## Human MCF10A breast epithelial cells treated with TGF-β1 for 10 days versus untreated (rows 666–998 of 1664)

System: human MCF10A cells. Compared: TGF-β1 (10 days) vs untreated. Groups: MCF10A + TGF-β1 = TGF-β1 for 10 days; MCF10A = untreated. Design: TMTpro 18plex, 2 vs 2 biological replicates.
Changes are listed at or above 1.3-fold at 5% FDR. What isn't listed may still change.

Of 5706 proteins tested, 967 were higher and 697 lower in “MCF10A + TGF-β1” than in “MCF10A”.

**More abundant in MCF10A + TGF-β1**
Gene	Fold	Consistent replicates
MYL6	1.6-fold	2/2
SAR1A	1.6-fold	2/2
MPRIP	1.6-fold	2/2
MMP24OS	1.6-fold	2/2
COL6A3	1.6-fold	2/2
NEBL	1.6-fold	2/2
GLIPR1	1.6-fold	2/2
PDE4D	1.6-fold	2/2
GALNT6	1.6-fold	2/2
HEATR5A	1.6-fold	2/2
TP53BP1	1.6-fold	2/2
CNN2	1.6-fold	2/2
LGALS8	1.6-fold	2/2
NMRK1	1.6-fold	2/2
SLC25A24	1.6-fold	2/2
GALNT2	1.6-fold	2/2
MOGS	1.6-fold	2/2
ATP1B1	1.6-fold	2/2
GMPPB	1.6-fold	2/2
L3HYPDH	1.6-fold	2/2
MVP	1.6-fold	2/2
TRAM2	1.6-fold	2/2
SDF4	1.6-fold	2/2
USP11	1.6-fold	2/2
DERL1	1.6-fold	2/2
WLS	1.6-fold	2/2
GOLIM4	1.6-fold	2/2
PPP1R13L	1.6-fold	2/2
SEC61A1	1.6-fold	2/2
RHOB	1.6-fold	2/2
CLCN7	1.6-fold	2/2
UFM1	1.6-fold	2/2
SLC39A1	1.6-fold	2/2
H1-0	1.6-fold	2/2
RASAL2	1.6-fold	2/2
FRMD6	1.6-fold	2/2
LAMTOR3	1.6-fold	2/2
TXNDC5	1.6-fold	2/2
RRAGB	1.6-fold	2/2
SGSM3	1.6-fold	2/2
UBE2Z	1.6-fold	2/2
PML	1.6-fold	2/2
CADM1	1.6-fold	2/2
SCYL1	1.6-fold	2/2
TMEM208	1.6-fold	2/2
MLPH	1.6-fold	2/2
TBC1D14	1.6-fold	2/2
NAMPT	1.6-fold	2/2
SRPRA	1.6-fold	2/2
TM9SF1	1.6-fold	2/2
HYOU1	1.6-fold	2/2
FNDC3A	1.6-fold	2/2
FOSL1	1.6-fold	2/2
BDH2	1.6-fold	2/2
TRIO	1.6-fold	2/2
PGM1	1.6-fold	2/2
CDH2	1.6-fold	2/2
INPPL1	1.6-fold	2/2
RNF25	1.6-fold	2/2
ZFPL1	1.6-fold	2/2
TUBB1	1.6-fold	2/2
COPA	1.6-fold	2/2
HSPA13	1.6-fold	2/2
MGLL	1.6-fold	2/2
YIPF4	1.6-fold	2/2
UBE2J1	1.6-fold	2/2
RCN1	1.6-fold	2/2
GBA1	1.6-fold	2/2
HGS	1.6-fold	2/2
FHOD3	1.6-fold	2/2
PCYOX1	1.6-fold	2/2
LPP	1.6-fold	2/2
RASA3	1.6-fold	2/2
FBXW2	1.6-fold	2/2
STAM2	1.6-fold	2/2
RAB43	1.6-fold	2/2
LAMP1	1.6-fold	2/2
PDXK	1.6-fold	2/2
PGRMC2	1.6-fold	2/2
TSC1	1.6-fold	2/2
COG2	1.6-fold	2/2
RHOC	1.6-fold	2/2
GNS	1.6-fold	2/2
ELMOD2	1.6-fold	2/2
COPE	1.6-fold	2/2
HSPA5	1.6-fold	2/2
PDIA4	1.6-fold	2/2
COL12A1	1.6-fold	2/2
PRDM2	1.6-fold	2/2
SEC61B	1.6-fold	2/2
AKT1	1.6-fold	2/2
VPS26C	1.5-fold	2/2
MBOAT7	1.5-fold	2/2
TMEM230	1.5-fold	2/2
SYNE1	1.5-fold	2/2
STEAP3	1.5-fold	2/2
TOM1	1.5-fold	2/2
BSDC1	1.5-fold	2/2
NCOR2	1.5-fold	2/2
ENAM	1.5-fold	2/2
F3	1.5-fold	2/2
TRIP4	1.5-fold	2/2
ARHGAP32	1.5-fold	2/2
KYNU	1.5-fold	2/2
RASA2	1.5-fold	2/2
STT3A	1.5-fold	2/2
RAC2	1.5-fold	2/2
PMM2	1.5-fold	2/2
CDR2L	1.5-fold	2/2
PDLIM5	1.5-fold	2/2
ARHGEF28	1.5-fold	2/2
RAB2B	1.5-fold	2/2
MAP1S	1.5-fold	2/2
CTTNBP2NL	1.5-fold	2/2
FOSL2	1.5-fold	2/2
SIPA1L1	1.5-fold	2/2
ATG101	1.5-fold	2/2
JAK1	1.5-fold	2/2
GPAT4	1.5-fold	2/2
COPG1	1.5-fold	2/2
PTPN1	1.5-fold	2/2
TMEM63A	1.5-fold	2/2
SLC25A20	1.5-fold	2/2
GLG1	1.5-fold	2/2
GCC1	1.5-fold	2/2
C1GALT1	1.5-fold	2/2
GDAP2	1.5-fold	2/2
ITPRIP	1.5-fold	2/2
UBA6	1.5-fold	2/2
PRKCA	1.5-fold	2/2
FAM3A	1.5-fold	2/2
TBC1D23	1.5-fold	2/2
ASAH1	1.5-fold	2/2
SPRY4	1.5-fold	2/2
SGPL1	1.5-fold	2/2
GGT7	1.5-fold	2/2
SNX19	1.5-fold	2/2
RIPK1	1.5-fold	2/2
PIP4P1	1.5-fold	2/2
RAB13	1.5-fold	2/2
LZTFL1	1.5-fold	2/2
TTN	1.5-fold	2/2
AAK1	1.5-fold	2/2
RNF14	1.5-fold	2/2
ANO6	1.5-fold	2/2
VPS28	1.5-fold	2/2
BPNT2	1.5-fold	2/2
RIGI	1.5-fold	2/2
GOLPH3L	1.5-fold	2/2
PYGL	1.5-fold	2/2
NOL3	1.5-fold	2/2
GOPC	1.5-fold	2/2
GGPS1	1.5-fold	2/2
STX12	1.5-fold	2/2
MGAT2	1.5-fold	2/2
SPECC1	1.5-fold	2/2
SWAP70	1.5-fold	2/2
PEPD	1.5-fold	2/2
DNASE2	1.5-fold	2/2
TMED2	1.5-fold	2/2
COPB2	1.5-fold	2/2
FAM98A	1.5-fold	2/2
UBE2L6	1.5-fold	2/2
TFG	1.5-fold	2/2
GBF1	1.5-fold	2/2
KIFAP3	1.5-fold	2/2

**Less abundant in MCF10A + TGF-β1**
Gene	Fold	Consistent replicates
PTPN2	1.4-fold	2/2
PTCD1	1.4-fold	2/2
GINS3	1.4-fold	2/2
C2orf49	1.4-fold	2/2
TFAP4	1.4-fold	2/2
GPHN	1.4-fold	2/2
PUS1	1.4-fold	2/2
DLAT	1.4-fold	2/2
MRPS6	1.4-fold	2/2
MRPS7	1.4-fold	2/2
MYBBP1A	1.4-fold	2/2
RIOX2	1.4-fold	2/2
POLRMT	1.4-fold	2/2
SLC1A5	1.4-fold	2/2
POP1	1.4-fold	2/2
ANP32B	1.4-fold	2/2
UBE2E2	1.4-fold	2/2
AHCY	1.4-fold	2/2
DNTTIP2	1.4-fold	2/2
MRPS18B	1.4-fold	2/2
PRIM2	1.4-fold	2/2
TMPO	1.4-fold	2/2
LONP2	1.4-fold	2/2
GTPBP4	1.4-fold	2/2
H1-4	1.4-fold	2/2
PPIF	1.4-fold	2/2
EIF3J	1.4-fold	2/2
ELMO3	1.4-fold	2/2
PARD6B	1.4-fold	2/2
ADCY3	1.4-fold	2/2
MRPS23	1.4-fold	2/2
TOP1	1.4-fold	2/2
EVPL	1.4-fold	2/2
NOA1	1.4-fold	2/2
ARPP19	1.4-fold	2/2
CD82	1.4-fold	2/2
TRIM26	1.4-fold	2/2
RUVBL2	1.4-fold	2/2
COQ9	1.4-fold	2/2
DDX56	1.4-fold	2/2
MRPL35	1.4-fold	2/2
PRIM1	1.4-fold	2/2
NSD3	1.4-fold	2/2
MRPS17	1.4-fold	2/2
EMG1	1.4-fold	2/2
FASTKD2	1.4-fold	2/2
GM2A	1.4-fold	2/2
MIPEP	1.4-fold	2/2
MCM7	1.4-fold	2/2
CEBPZ	1.4-fold	2/2
S100A16	1.4-fold	2/2
SORL1	1.4-fold	2/2
NIFK	1.4-fold	2/2
MARS2	1.4-fold	2/2
PSTPIP2	1.4-fold	2/2
AGPAT5	1.4-fold	2/2
UTP20	1.4-fold	2/2
OXA1L	1.4-fold	2/2
MRPS22	1.4-fold	2/2
RGS3	1.4-fold	2/2
NLE1	1.4-fold	2/2
H3-4	1.4-fold	2/2
TYW1	1.4-fold	2/2
COX5A	1.4-fold	2/2
TSPAN14	1.4-fold	2/2
ZNHIT6	1.4-fold	2/2
UTP6	1.4-fold	2/2
DDX18	1.4-fold	2/2
ETFDH	1.4-fold	2/2
IFI16	1.4-fold	2/2
IFRD2	1.4-fold	2/2
LYSMD2	1.4-fold	2/2
CYB5A	1.4-fold	2/2
CAMSAP3	1.4-fold	2/2
MPHOSPH10	1.4-fold	2/2
SLC7A1	1.4-fold	2/2
IDH3B	1.4-fold	2/2
DDX27	1.4-fold	2/2
UTP15	1.4-fold	2/2
MRPS25	1.4-fold	2/2
RCC1	1.4-fold	2/2
TCEA1	1.4-fold	2/2
BUD23	1.4-fold	2/2
PCNP	1.4-fold	2/2
COX7C	1.4-fold	2/2
DEK	1.4-fold	2/2
WDR36	1.4-fold	2/2
ACSL1	1.4-fold	2/2
ANXA11	1.4-fold	2/2
THOC3	1.4-fold	2/2
MRM3	1.4-fold	2/2
POMP	1.4-fold	2/2
NASP	1.4-fold	2/2
FASTKD1	1.4-fold	2/2
KLF5	1.4-fold	2/2
AASDHPPT	1.4-fold	2/2
CCDC51	1.4-fold	2/2
UBE2C	1.4-fold	2/2
LRPPRC	1.4-fold	2/2
H1-5	1.4-fold	2/2
WDR46	1.4-fold	2/2
MRPS27	1.4-fold	2/2
KRR1	1.4-fold	2/2
MRPL42	1.4-fold	2/2
UTP23	1.4-fold	2/2
ILKAP	1.4-fold	2/2
MMTAG2	1.4-fold	2/2
TOP1MT	1.4-fold	2/2
NTPCR	1.4-fold	2/2
DSG2	1.4-fold	2/2
MRPL17	1.4-fold	2/2
MRPL46	1.4-fold	2/2
PRKAG2	1.4-fold	2/2
POLR1A	1.4-fold	2/2
SYNE3	1.4-fold	2/2
TTC39B	1.4-fold	2/2
APOBEC3C	1.4-fold	2/2
RPF1	1.4-fold	2/2
RCL1	1.4-fold	2/2
PHF10	1.4-fold	2/2
GSTCD	1.4-fold	2/2
IMPA2	1.4-fold	2/2
MRPL28	1.4-fold	2/2
LDHB	1.4-fold	2/2
MRRF	1.4-fold	2/2
PLEKHG3	1.4-fold	2/2
PLXNB1	1.4-fold	2/2
AK2	1.4-fold	2/2
METTL1	1.4-fold	2/2
CCNY	1.4-fold	2/2
MRPL3	1.4-fold	2/2
UTP25	1.4-fold	2/2
SDHB	1.4-fold	2/2
ABCB10	1.4-fold	2/2
PISD	1.4-fold	2/2
CPNE2	1.4-fold	2/2
RIN1	1.4-fold	2/2
CROT	1.4-fold	2/2
ACAT1	1.4-fold	2/2
PA2G4	1.4-fold	2/2
H2AC20	1.4-fold	2/2
GATAD2B	1.4-fold	2/2
MTHFD2	1.4-fold	2/2
DDT	1.4-fold	2/2
YY1	1.4-fold	2/2
GFM1	1.4-fold	2/2
RANBP1	1.4-fold	2/2
MRPL30	1.4-fold	2/2
CHID1	1.4-fold	2/2
ANP32A	1.4-fold	2/2
STOM	1.4-fold	2/2
NOM1	1.4-fold	2/2
BOP1	1.4-fold	2/2
IFIH1	1.4-fold	2/2
TBL3	1.4-fold	2/2
CEP250	1.4-fold	2/2
HSPA9	1.4-fold	2/2
MTHFD1	1.4-fold	2/2
CASP1	1.4-fold	2/2
XPO5	1.4-fold	2/2
HMGB1	1.4-fold	2/2
RPIA	1.4-fold	2/2
SPOUT1	1.4-fold	2/2
RBM28	1.4-fold	2/2
CDCA8	1.4-fold	2/2
NOL9	1.4-fold	2/2
TMEM161A	1.4-fold	2/2